**SUGP2 (SURP and G-patch domain-containing protein 2) in Homo sapiens (entries 1 to 246 of 738)**

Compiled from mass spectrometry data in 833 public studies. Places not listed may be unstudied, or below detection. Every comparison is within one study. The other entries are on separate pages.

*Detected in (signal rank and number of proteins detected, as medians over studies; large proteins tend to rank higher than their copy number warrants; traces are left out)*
• iPSC-derived neural cells | rank 200 of 8300 (1 study)
• iPSC-derived neuronal cells | rank 230 of 7600 (1 study)
• testis | rank 230 of 3900 (2 studies, 110 to 350)
• LM2 cells | rank 410 of 7400 (1 study)
• D283 Med cells | rank 620 of 9600 (1 study)
• Huh7 cells (Homo sapiens with SARS coronavirus) | rank 540 of 6500 (1 study)
• OCI-Ly1 cells | rank 630 of 7900 (1 study)
• medulloblastoma tumor | rank 670 of 8300 (1 study)
• Huh7 cells (Homo sapiens with Severe acute respiratory syndrome coronavirus 2) | rank 650 of 7600 (1 study)
• BT-20 cells | rank 690 of 8100 (1 study)
• KCNR cells | rank 770 of 8700 (1 study)
• neurons | rank 630 of 5800 (1 study)
• dentate gyrus | rank 580 of 4900 (1 study)
• MAST109 cells | rank 830 of 8700 (1 study)
• RC-K8 cells | rank 790 of 7800 (1 study)
• cortical organoids | rank 630 of 4900 (4 studies, 440 to 1100)
• Mast97 cells | rank 850 of 8700 (1 study)
• iPSC-derived cardioids | rank 640 of 4600 (1 study)
• Huh7 cells (Homo sapiens with MERS coronavirus) | rank 810 of 6900 (1 study)
• medulloblastoma | rank 870 of 7700 (2 studies, 640 to 1100)
• COR-L24 cells | rank 910 of 8500 (1 study)
• NCI-H929 cells | rank 940 of 8500 (1 study)
• diffuse intrinsic pontine glioma cells | rank 550 of 2600 (1 study)
• double-positive cells | rank 820 of 5800 (1 study)
• pluripotent stem cell-derived neurons | rank 710 of 4100 (1 study)
• urothelial cells (Homo sapiens with BK polyomavirus) | rank 1000 of 7500 (1 study)
• renal proximal tubular epithelial cells | rank 1000 of 7500 (1 study)
• cortical plate | rank 590 of 2600 (1 study)
• prefrontal cortex | rank 1100 of 8500 (1 study)
• 1321N1 cells | rank 1200 of 11000 (1 study)
• cancer cell lines | rank 990 of 6900 (2 studies, 600 to 1400)
• neural progenitor cells | rank 980 of 6500 (4 studies, 740 to 1800)
• Flp-In T-REx 293 cells | rank 1100 of 8300 (1 study)
• MDA-MB-231-LM2 cells | rank 920 of 5600 (1 study)
• telencephalic organoids | rank 950 of 5900 (1 study)
• Merkel cell carcinoma xenograft tumor (Homo sapiens with Mus musculus) | rank 1300 of 11000 (1 study)
• iPSC-derived retinal pigment epithelium | rank 1100 of 7600 (1 study)
• iPSC-derived dopaminergic neurons | rank 1200 of 8800 (1 study)
• 1BR3-hTERT cells | rank 1100 of 7400 (1 study)
• embryonic stem cells | rank 1100 of 7100 (6 studies, 580 to 2800)
• Ewing sarcoma xenograft tumors (Homo sapiens with Mus musculus) | rank 940 of 5600 (1 study)
• renal proximal tubular epithelial cells (Homo sapiens with BK polyomavirus) | rank 1100 of 7500 (1 study)
• JJN-3 cells | rank 1200 of 8400 (1 study)
• osteosarcoma cells | rank 1100 of 7100 (1 study)
• retina | rank 830 of 4100 (2 studies, 420 to 1200)
• CHP-212 cells | rank 570 of 1900 (1 study)
• iPSC-derived neurons | rank 1100 of 6800 (6 studies, 630 to 2200)
• 293T cells | rank 1200 of 7600 (1 study)
• urothelial cells | rank 1200 of 7500 (1 study)
• SNU-423 cells | rank 1100 of 6600 (1 study)
• iPSC-derived cardiac cells | rank 1100 of 6800 (1 study)
• TIG-3 cells | rank 1100 of 6700 (1 study)
• 293T cells (Homo sapiens with Severe acute respiratory syndrome coronavirus 2) | rank 1200 of 7600 (1 study)
• RCC4 cells | rank 1100 of 6300 (1 study)
• SK-N-BE(2) cells (Homo sapiens with Human alphaherpesvirus 3) | rank 1000 of 5600 (1 study)
• iPSC-derived cortical neurons | rank 1000 of 5500 (2 studies, 430 to 1600)
• NB1 cells | rank 1300 of 8300 (2 studies, 300 to 2300)
• induced neurons | rank 1100 of 5900 (5 studies, 810 to 1200)
• NALM-6 cells | rank 1300 of 8100 (1 study)
• brain organoids (Homo sapiens with Oropouche virus) | rank 1000 of 5200 (1 study)
• retinal pigment epithelium | rank 1200 of 7100 (1 study)
• proximal tubular epithelial cells | rank 1100 of 6400 (1 study)
• MFM223 and MDA-MB-231 cells | rank 1200 of 6900 (1 study)
• LS180 cells | rank 1500 of 11000 (1 study)
• white matter | rank 1000 of 4700 (2 studies, 540 to 1500)
• ventricular zone | rank 760 of 2600 (1 study)
• Hep3B2.1-7 cells | rank 1200 of 6600 (1 study)
• low-grade serous ovarian cancer cells | rank 890 of 3400 (1 study)
• SKOV3-IP1 cells | rank 1200 of 6300 (1 study)
• iPS cells | rank 980 of 3800 (4 studies, 800 to 4600)
• HAP1 cells | rank 1300 of 7000 (12 studies, middle half 910 to 2000)
• RMG-1 cells | rank 800 of 2500 (1 study)
• MIA PaCa-2 cells | rank 1200 of 5600 (10 studies, middle half 790 to 1600)
• neural stem cells | rank 1500 of 8400 (2 studies, 1000 to 1900)
• WaGa cells (Homo sapiens with Merkel cell polyomavirus) | rank 1000 of 4200 (1 study)
• BeWo b30 cells | rank 1000 of 4000 (1 study)
• embryoid bodies | rank 1400 of 7200 (1 study)
• mammary xenograft tumor (Homo sapiens with Mus musculus) | rank 1500 of 8100 (1 study)
• Purkinje cells | rank 950 of 3400 (1 study)
• DAOY cells | rank 1300 of 5900 (2 studies, 1200 to 1300)
• LNCaP AI cells | rank 1400 of 6700 (1 study)
• Burkitt lymphoma tumor | rank 1200 of 4900 (1 study)
• Hs 578T cells | rank 1200 of 5600 (2 studies, 1100 to 1400)
• iPSC-derived cardiomyocytes | rank 1100 of 4600 (8 studies, middle half 960 to 1400)
• lentoid bodies | rank 1600 of 8700 (1 study)
• cerebral organoids | rank 1300 of 5400 (9 studies, middle half 1200 to 1500)
• giant cell tumor of bone cells | rank 1400 of 7000 (1 study)
• PeTa cells | rank 1000 of 3700 (1 study)
• kidney organoids | rank 1100 of 3800 (2 studies, 710 to 1400)
• U1 cells (Homo sapiens with Human immunodeficiency virus 1) | rank 1400 of 6400 (1 study)
• fibroblasts (Homo sapiens with Murine respirovirus) | rank 1500 of 7300 (1 study)
• kidney tubular epithelial cells | rank 1700 of 9200 (1 study)
• TT cells | rank 1600 of 8100 (1 study)
• A-498 cells | rank 1500 of 7400 (1 study)
• T-ALL cells | rank 1200 of 4800 (2 studies)
• cholangiocytes | rank 1500 of 7500 (1 study)
• stem cell-derived cerebral organoids | rank 1300 of 5600 (1 study)
• N/TERT-1 keratinocytes | rank 1500 of 6900 (1 study)
• astrocytes (Homo sapiens with Human immunodeficiency virus 1 with Severe acute respiratory syndrome coronavirus 2) | rank 1300 of 5600 (1 study)
• pancreatic neuroendocrine neoplasm | rank 1500 of 7000 (1 study)
• iPSC-derived astrocytes (Homo sapiens with JC polyomavirus) | rank 1600 of 7600 (1 study)
• glioma stem cells | rank 1500 of 7000 (3 studies, 1400 to 2300)
• high-grade glioma | rank 900 of 2300 (1 study)
• HPB-ALL cells | rank 1100 of 3200 (1 study)
• Huh7 cells | rank 1600 of 7200 (11 studies, middle half 850 to 2200)
• OVSAHO cells | rank 1300 of 5000 (1 study)
• astrocytes | rank 1400 of 5600 (1 study)
• Ishikawa cells | rank 1600 of 6800 (1 study)
• RH36 cells | rank 1200 of 4300 (1 study)
• GSC456 glioblastoma stem cells | rank 1600 of 7000 (1 study)
• CD34+ hematopoietic stem/progenitor cells | rank 1600 of 7000 (1 study)
• SW480 and SW620 cells | rank 1200 of 3700 (1 study)
• Ewing sarcoma cells | rank 1600 of 7300 (1 study)
• MCF7 and T47D cells | rank 1700 of 7400 (1 study)
• astrocytes (Homo sapiens with Severe acute respiratory syndrome coronavirus 2) | rank 1400 of 5600 (1 study)
• KBM-7 cells | rank 1700 of 7500 (1 study)
• heart | rank 1000 of 2800 (1 study)
• MDA-MB-468 cells | rank 1500 of 6200 (4 studies, 1200 to 1700)
• SK-MEL-28 cells | rank 1600 of 7000 (2 studies, 1500 to 1700)
• GAMG cells | rank 1600 of 7000 (2 studies, 1600 to 1700)
• NT2-D1 cells | rank 1400 of 4800 (1 study)
• SaOS-2 cells | rank 1400 of 5400 (2 studies, 1100 to 1800)
• HFFF-TERT fibroblasts | rank 1600 of 6900 (2 studies, 1500 to 1800)
• fibroblasts | rank 1700 of 7300 (3 studies, 1500 to 1900)
• midbrain organoids | rank 1300 of 4400 (2 studies, 1200 to 1500)
• MNT-1 cells | rank 1500 of 5800 (2 studies, 840 to 2200)
• MEL202 R625G-DEG cells | rank 1800 of 7900 (1 study)
• cardiac microtissue | rank 1200 of 3300 (1 study)
• induced pluripotent stem cells | rank 1700 of 7300 (18 studies, middle half 1500 to 2200)
• LNCaP cells | rank 1600 of 6000 (7 studies, 1000 to 3000)
• HFFF-TERT fibroblasts (Homo sapiens with Vaccinia virus) | rank 1700 of 6900 (2 studies, 1500 to 1900)
• bone marrow mesenchymal stem cells | rank 1700 of 7100 (1 study)
• hippocampal graft (Homo sapiens with Mus musculus) | rank 1800 of 7600 (1 study)
• cortical neurons | rank 970 of 2200 (1 study)
• CA1 region of hippocampus | rank 1500 of 5300 (1 study)
• SK-OV-3 cells | rank 1400 of 4400 (4 studies, 1100 to 1500)
• iPSC-derived podocytes | rank 1200 of 3400 (1 study)
• SUM159PT cells | rank 1600 of 6000 (4 studies, 1000 to 2800)
• HT-1080 cells | rank 2000 of 8500 (2 studies, 1700 to 2300)
• MOLT-4 cells | rank 1600 of 5600 (2 studies, 1300 to 1900)
• VCaP cells | rank 1700 of 6300 (2 studies, 1500 to 1900)
• C-28/I2 cells | rank 1300 of 3800 (1 study)
• 451Lu cells | rank 1400 of 4000 (1 study)
• hESC-derived organoids | rank 1800 of 7200 (1 study)
• differentiated neurons | rank 1200 of 3200 (1 study)
• HT-29 cells | rank 1900 of 7500 (5 studies, 1300 to 3800)
• SH-SY5Y cells | rank 1900 of 7300 (14 studies, middle half 1000 to 2000)
• SK-BR-3 cells | rank 1600 of 5700 (2 studies, 1200 to 2000)
• neuroblastoma cells | rank 1100 of 2700 (2 studies, 790 to 1500)
• LPS141 cells | rank 1800 of 6600 (1 study)
• MD55A3 cells | rank 1900 of 7700 (1 study)
• HD-MB03 cells | rank 1500 of 4300 (2 studies, 1200 to 1700)
• breast | rank 1700 of 5900 (1 study)
• U-87 MG cells | rank 2000 of 7900 (2 studies, 1600 to 2300)
• SNU-C5 cells (Homo sapiens with Escherichia coli) | rank 2100 of 9100 (1 study)
• HFFF-TERT fibroblasts (Homo sapiens with human cytomegalovirus) | rank 1700 of 5800 (1 study)
• osteoblasts | rank 1900 of 7100 (1 study)
• SET-2 cells | rank 1700 of 5900 (1 study)
• HEK293 cells | rank 1800 of 6100 (43 studies, middle half 1300 to 2100)
• KM12 cells | rank 1700 of 5500 (2 studies, 1300 to 2100)
• Panc 10.05 cells | rank 1700 of 5500 (1 study)
• U251 cells | rank 1700 of 5400 (3 studies, 1600 to 2100)
• glioblastoma stem cells | rank 1100 of 2500 (1 study)
• SW620 cells | rank 1900 of 6800 (3 studies, 1800 to 2300)
• GP2d cells | rank 1800 of 6200 (1 study)
• BE(2)-C cells | rank 1700 of 5400 (2 studies, 1500 to 1900)
• HMy2.C1R cells | rank 2000 of 7700 (1 study)
• U937 cells | rank 1800 of 5800 (5 studies, 1200 to 2600)
• DU145 cells | rank 1800 of 6200 (2 studies, 1500 to 2200)
• tumor | rank 1900 of 6200 (1 study)
• brainstem organoids | rank 1300 of 3000 (1 study)
• A2780 cells | rank 2000 of 7300 (3 studies, 56 to 3200)
• pancreatic cancer cells | rank 1900 of 6300 (3 studies, 1100 to 2700)
• SK-N-BE(2) cells | rank 1900 of 6600 (2 studies, 700 to 3100)
• UM-UC-3 cells | rank 1500 of 4100 (2 studies, 1500 to 1600)
• pericytes | rank 1900 of 6500 (1 study)
• HMC3 cells | rank 2200 of 8100 (2 studies, 2000 to 2300)
• SF188 cells | rank 1300 of 2800 (1 study)
• OV231 cells | rank 2000 of 7200 (1 study)
• AML blasts | rank 1800 of 5800 (2 studies, 1200 to 2400)
• SNU-C5 cells | rank 2200 of 8000 (1 study)
• A549 cells (Homo sapiens with Influenza A virus) | rank 2200 of 8600 (3 studies, 1100 to 3600)
• mesangial cells | rank 2000 of 6800 (1 study)
• LP-1 cells | rank 2200 of 8100 (1 study)
• H4 cells | rank 1800 of 5100 (1 study)
• colorectal cancer organoids | rank 2000 of 6300 (2 studies, 1200 to 2700)
• MUTZ-3 cells | rank 1600 of 4200 (1 study)
• K029A cells | rank 2000 of 6600 (1 study)
• valve interstitial cells | rank 2200 of 7600 (1 study)
• frontal lobe | rank 1400 of 3000 (1 study)
• NBL-S cells | rank 1500 of 3900 (1 study)
• ARPE-19 cells | rank 2000 of 6600 (2 studies, 1100 to 2900)
• HEK293T cells | rank 1900 of 5600 (37 studies, middle half 1500 to 2300)
• H460 cells | rank 2000 of 6500 (1 study)
• SW480 cells | rank 2100 of 6900 (7 studies, 890 to 3800)
• bladder cancer cell lines | rank 1700 of 4900 (1 study)
• A673 cells | rank 1900 of 5900 (2 studies, 1900 to 2000)
• Kasumi-1 cells | rank 1700 of 4500 (3 studies, 1200 to 1800)
• HEK293T cells (Homo sapiens with Severe acute respiratory syndrome coronavirus 2) | rank 1800 of 5200 (1 study)
• ALL-SIL cells | rank 1500 of 3300 (1 study)
• glioblastoma cells | rank 2100 of 7200 (3 studies, 1100 to 3300)
• A549-hACE2 cells | rank 2100 of 6700 (1 study)
• peripheral blood leukemia cells | rank 1900 of 5600 (3 studies, 1700 to 2400)
• cerebral cortex | rank 1700 of 4600 (4 studies, 990 to 2700)
• A549-hACE2 cells (Homo sapiens with Severe acute respiratory syndrome coronavirus 2) | rank 2100 of 6700 (1 study)
• dermal microvascular endothelial cells | rank 2100 of 6700 (2 studies)
• AC16 cells (Homo sapiens with Severe acute respiratory syndrome coronavirus 2) | rank 1700 of 4400 (1 study)
• pericytes (Homo sapiens with Severe acute respiratory syndrome coronavirus 2) | rank 2100 of 6500 (1 study)
• SU.86.86 cells | rank 2300 of 7900 (1 study)
• pericytes (Homo sapiens with Human immunodeficiency virus 1 with Severe acute respiratory syndrome coronavirus 2) | rank 2100 of 6500 (1 study)
• mammary epithelial and breast cancer cell lines | rank 1700 of 4300 (1 study)
• T-REx-293 cells | rank 2200 of 7100 (2 studies, 1700 to 2700)
• pancreatic islets | rank 2200 of 6900 (1 study)
• BT-549 cells | rank 2200 of 7000 (3 studies, 1700 to 2300)
• HL-60 cells | rank 2000 of 5700 (3 studies, 1300 to 2300)
• glioblastoma primary cells | rank 1500 of 3200 (1 study)
• Calu-3 cells (Homo sapiens with Severe acute respiratory syndrome coronavirus 2) | rank 2300 of 7400 (3 studies, 2200 to 4600)
• SUP-T1 cells | rank 1500 of 3100 (1 study)
• ovarian clear cell carcinoma cells | rank 2100 of 6100 (1 study)
• LUHMES cells | rank 1800 of 4700 (2 studies, 1300 to 2300)
• A549 cells (Homo sapiens with Influenza B virus) | rank 1900 of 5300 (1 study)
• cerebellum | rank 1600 of 3700 (4 studies, 1300 to 2400)
• NCI-H660 cells | rank 2600 of 9500 (1 study)
• PLB-985 cells | rank 2100 of 5900 (1 study)
• DKFZ-BT66 cells | rank 2000 of 5700 (1 study)
• neural stem cell spheroids | rank 1400 of 2600 (1 study)
• SK-MEL-2 cells | rank 2200 of 6600 (1 study)
• Expi293F cells | rank 1600 of 3400 (1 study)
• iPSC-derived myoblasts | rank 2000 of 5700 (1 study)
• RKO cells | rank 2100 of 5900 (7 studies, 1500 to 2500)
• bone marrow plasma cells | rank 1900 of 4900 (2 studies, 1600 to 2200)
• ML-2 cells | rank 2100 of 5800 (1 study)
• TEX cells | rank 2200 of 6800 (1 study)
• HFFF-TERT fibroblasts (Homo sapiens with Human betaherpesvirus 5) | rank 2200 of 6200 (1 study)
• pancreatic duct-like organoids | rank 1900 of 5000 (2 studies, 1500 to 2300)
• SU-DIPGXIII cells | rank 1400 of 2600 (1 study)
• HLE-B3 cells | rank 1900 of 4600 (1 study)
• MV4-11 cells | rank 2300 of 6700 (5 studies, 1600 to 3700)
• RD cells | rank 2400 of 7700 (2 studies, 1400 to 3400)
• HepG2 cells | rank 2300 of 6700 (17 studies, middle half 2000 to 2700)
• KM12C cells | rank 2300 of 6800 (1 study)
• OPM-2 cells | rank 2500 of 8100 (1 study)
• peripheral blood AML blasts | rank 2100 of 5500 (1 study)
• foreskin fibroblasts | rank 2400 of 7200 (1 study)
• Huh-7 Lunet cells | rank 1400 of 2700 (1 study)
• IGROV1 cells | rank 2000 of 5200 (1 study)